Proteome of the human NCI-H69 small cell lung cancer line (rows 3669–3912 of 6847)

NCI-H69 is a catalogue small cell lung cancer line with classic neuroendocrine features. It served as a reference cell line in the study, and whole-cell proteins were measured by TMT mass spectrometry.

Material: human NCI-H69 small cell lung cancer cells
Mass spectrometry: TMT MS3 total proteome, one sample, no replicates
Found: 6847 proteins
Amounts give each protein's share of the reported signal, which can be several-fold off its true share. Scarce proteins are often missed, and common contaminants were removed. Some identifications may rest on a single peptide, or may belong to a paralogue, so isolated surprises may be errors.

STX12	61 ppm
HABP4	61 ppm
DAD1	61 ppm
ATXN7L3B	61 ppm
TIMM10B	61 ppm
ARFGEF2	61 ppm
ZNF800	61 ppm
COX7A2L	61 ppm
NEBL	61 ppm
CDC42EP4	61 ppm
NXT1	61 ppm
SH3BGRL2	61 ppm
MAEA	61 ppm
SHC1	61 ppm
YIF1A	61 ppm
RABGGTB	61 ppm
FAM50A	61 ppm
SLC20A2	61 ppm
ARMCX3	61 ppm
GDAP2	61 ppm
SHARPIN	61 ppm
NOP9	60 ppm
L3MBTL2	60 ppm
PHF20L1	60 ppm
PMM2	60 ppm
GBE1	60 ppm
CLK3	60 ppm
CWF19L2	60 ppm
BRWD1	60 ppm
NEPRO	60 ppm
SEMA4D	60 ppm
AAAS	60 ppm
PTS	60 ppm
EHD4	60 ppm
RBM19	60 ppm
CSK	60 ppm
TRUB2	60 ppm
CLPTM1L	60 ppm
TAF10	60 ppm
ARRB2	60 ppm
NRM	60 ppm
MYBL1	60 ppm
LARS2	60 ppm
NME7	60 ppm
ACTR8	60 ppm
GMNN	60 ppm
BAX	60 ppm
AP1S1	60 ppm
SNRPD1	60 ppm
DENND4C	60 ppm
NSMCE4A	60 ppm
C11orf68	60 ppm
STX2	60 ppm
FAM177A1	60 ppm
GDE1	60 ppm
DFFA	60 ppm
ZZEF1	59 ppm
TSPAN6	59 ppm
TTC4	59 ppm
ISCA2	59 ppm
PARL	59 ppm
RNF41	59 ppm
KIF22	59 ppm
PTPN9	59 ppm
GFER	59 ppm
ARHGEF6	59 ppm
PCYOX1L	59 ppm
RMND5A	59 ppm
MRTFB	59 ppm
GAS2L3	59 ppm
GLUL	59 ppm
ERAP1	59 ppm
TENM3	59 ppm
ABL1	59 ppm
KIF3C	59 ppm
UBAC1	59 ppm
ACAD8	59 ppm
KIAA0930	59 ppm
BRF1	59 ppm
UQCC1	59 ppm
GXYLT2	59 ppm
ARAF	59 ppm
PLEKHG3	59 ppm
RHOB	59 ppm
HSF1	59 ppm
GALNT16	59 ppm
DEPDC1B	59 ppm
MAN1A1	59 ppm
DDI2	59 ppm
RAB4A	59 ppm
ZFYVE19	59 ppm
ASAP1	59 ppm
MRPL22	59 ppm
MED28	59 ppm
ALDH5A1	58 ppm
BSPRY	58 ppm
UXT	58 ppm
WNK2	58 ppm
COA3	58 ppm
MARK1	58 ppm
PPM1H	58 ppm
ETV6	58 ppm
MCM3AP	58 ppm
METTL17	58 ppm
THEM6	58 ppm
ATG16L1	58 ppm
BABAM2	58 ppm
ZFPL1	58 ppm
GSK3B	58 ppm
NDUFAF5	58 ppm
CERS5	58 ppm
LGALS3BP	58 ppm
MKRN1	58 ppm
NFYC	58 ppm
TMEM126A	58 ppm
RALYL	58 ppm
PLXNA1	58 ppm
SLMAP	58 ppm
WDR45B	58 ppm
ZNF318	58 ppm
XYLB	58 ppm
NGDN	58 ppm
ZNF281	58 ppm
SAP30	57 ppm
PTGR2	57 ppm
AP1M2	57 ppm
UBE2H	57 ppm
SLC39A7	57 ppm
KDM1B	57 ppm
CRK	57 ppm
SETD1A	57 ppm
METTL2B	57 ppm
ORC6	57 ppm
DCTN4	57 ppm
HM13	57 ppm
KAT6A	57 ppm
MLLT1	57 ppm
SYN2	57 ppm
NCALD	57 ppm
PKNOX1	57 ppm
COQ9	57 ppm
POLR3C	57 ppm
SLC30A9	57 ppm
SMYD3	57 ppm
NME4	57 ppm
BCKDHA	57 ppm
CPOX	57 ppm
RPP30	57 ppm
RAD1	57 ppm
ODR4	57 ppm
BRIP1	57 ppm
NOSIP	57 ppm
SNAPIN	56 ppm
RUSF1	56 ppm
TEFM	56 ppm
ZC3HC1	56 ppm
ABHD16A	56 ppm
TASP1	56 ppm
MRPL46	56 ppm
MPZL1	56 ppm
GGA1	56 ppm
MED10	56 ppm
BAG6	56 ppm
CCDC93	56 ppm
COMMD3	56 ppm
SLC38A2	56 ppm
VPS8	56 ppm
TSEN15	56 ppm
UBL3	56 ppm
UBE2G1	56 ppm
EEF2K	56 ppm
PRKCD	56 ppm
LDLR	56 ppm
AKR7A2	56 ppm
ZBTB8OS	56 ppm
INTS10	56 ppm
UIMC1	56 ppm
ATAD3A	56 ppm
MSH3	56 ppm
DAG1	56 ppm
UBE2L3	56 ppm
LSM3	56 ppm
ZC3HAV1L	55 ppm
TTC38	55 ppm
TAX1BP1	55 ppm
EPS8L2	55 ppm
ISG20L2	55 ppm
RBPJ	55 ppm
QTRT2	55 ppm
SINHCAF	55 ppm
GGT7	55 ppm
TRNAU1AP	55 ppm
TDRKH	55 ppm
PUS3	55 ppm
RFC2	55 ppm
ACTR10	55 ppm
MTO1	55 ppm
ZYG11B	55 ppm
THNSL1	55 ppm
FRK	55 ppm
AATF	55 ppm
WDR6	55 ppm
DCAF11	55 ppm
TERF2	55 ppm
CEP78	55 ppm
FNBP1	55 ppm
DENND5B	55 ppm
DOP1B	55 ppm
VPS33A	55 ppm
NT5DC2	55 ppm
ATP11C	55 ppm
SIK3	55 ppm
NIT1	54 ppm
SLC19A1	54 ppm
ALG6	54 ppm
DGCR8	54 ppm
ANK3	54 ppm
UBXN6	54 ppm
RUFY2	54 ppm
FKBP11	54 ppm
PDP1	54 ppm
NF1	54 ppm
HPF1	54 ppm
HAUS8	54 ppm
BLOC1S1	54 ppm
DNPH1	54 ppm
CHTF18	54 ppm
VPS52	54 ppm
PSEN1	54 ppm
PPP1R21	54 ppm
CNTFR	54 ppm
SGPL1	54 ppm
GPAT4	54 ppm
MAP2K7	54 ppm
COPS5	54 ppm
PREX1	54 ppm
EMSY	54 ppm
BIRC2	54 ppm
ADI1	54 ppm
SIX5	54 ppm
GINS2	54 ppm
RNF14	53 ppm
ABHD17B	53 ppm
OTUD7B	53 ppm